# Celf4 CUGBP Elav-like family member 4, Mus musculus

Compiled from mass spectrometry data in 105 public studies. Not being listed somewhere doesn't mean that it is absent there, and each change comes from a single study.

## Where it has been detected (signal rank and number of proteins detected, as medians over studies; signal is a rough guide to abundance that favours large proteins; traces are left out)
cultured hippocampal neurons	#740 of 4400 (1 study)
hippocampal CA pyramidal cell layer	#1200 of 3800 (1 study)
hippocampal neurons	#1900 of 7300 (2 studies, 1800 to 1900)
dentate gyrus granule cell layer	#1400 of 3700 (1 study)
cerebellum	#2000 of 6600 (5 studies, 1300 to 3300)
cortical neurons	#1800 of 5500 (7 studies, 1300 to 2100)
forebrain excitatory neurons	#1700 of 4700 (1 study)
cerebral cortex	#2100 of 6500 (10 studies, middle half 1800 to 2300)
primary neurons	#2600 of 9200 (1 study)
hypothalamus	#2100 of 6000 (5 studies, 1100 to 2700)
cortex	#2100 of 5400 (2 studies, 1300 to 2900)
embryonic cerebral cortex	#2200 of 6200 (2 studies, 2100 to 2400)
cortical neurons (Mus musculus with West Nile virus)	#2000 of 4800 (1 study)
hippocampus	#2200 of 5400 (22 studies, middle half 1800 to 2600)
retina	#2300 of 5400 (6 studies, 1700 to 3100)
thalamus	#3000 of 8800 (1 study)
striatum	#2800 of 7200 (4 studies, 2600 to 3700)
prefrontal cortex	#2500 of 5600 (4 studies, 2000 to 4100)
neural retina	#2700 of 6200 (2 studies, 2500 to 3000)
nucleus accumbens	#2600 of 5400 (1 study)
lung tumor	#2400 of 4400 (1 study)
brain	#2800 of 5900 (27 studies, middle half 2300 to 3000)
cortico-hippocampal neurons	#2800 of 4000 (1 study)
Neuro-2a cells	#4200 of 7200 (2 studies, 3900 to 4400)
MIN6 cells	#5700 of 8300 (1 study)

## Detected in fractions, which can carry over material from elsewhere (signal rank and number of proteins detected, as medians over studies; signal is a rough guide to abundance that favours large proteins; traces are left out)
brain, pericentric heterochromatin	#480 of 2800 (1 study)
brain, nucleus	#610 of 3100 (1 study)
cerebral cortex, cytosol	#2400 of 8200 (1 study)

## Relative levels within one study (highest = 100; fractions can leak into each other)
brain 100, liver 15, kidney 12

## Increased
neocortex lysate of CD-1 mice; E15.5 vs E14: 1.8x (n=3)

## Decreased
brain of C57BL/6J mice; 4 weeks vs 1 week of age: 1.7x (n=9)

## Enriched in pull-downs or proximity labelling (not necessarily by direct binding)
RNA-bound peptides from brain cells of 12-week-old wild-type and R6/2 Huntington's disease model mice; UV cross-linked vs non-cross-linked, R6/2 model: 550x (n=5)
lysates of differentiated mouse CAD cells; NET RNA probe pull-down vs FLUC RNA probe pull-down: 4.9x (n=4)
lysates of differentiated mouse Neuro-2a cells; NET RNA probe pull-down vs FLUC RNA probe pull-down: 4.4x (n=4)
streptavidin pull-downs from ventral midbrain of adult mice with APEX2 expressed in dopaminergic neurons; APEX2 labeling vs APEX2-negative control: quantified only in VM APEX2 (n=4)

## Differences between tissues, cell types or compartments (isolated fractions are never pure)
Mus musculus; brain capillary fraction vs whole brain lysate: 2.3x lower (n=4)
Mus musculus; cerebellum vs frontal cortex: 1.6x lower (n=8)
Mus musculus; kidney vs brain: 8.8x lower (n=2)
Mus musculus; liver vs brain: 6.6x lower (n=2)

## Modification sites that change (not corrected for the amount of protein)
S164 phosphorylation (Q7TSY6): hippocampus of adult male C57BL/6N mice; pilocarpine-induced status epilepticus vs mock treatment, both 4 h after, diazepam given to both: 2.3x higher (n=4)
S164 phosphorylation (Q7TSY6): hippocampus of adult male C57BL/6N mice; pilocarpine-induced status epilepticus vs mock treatment, both 24 h after, diazepam given to both: 1.9x higher (n=4)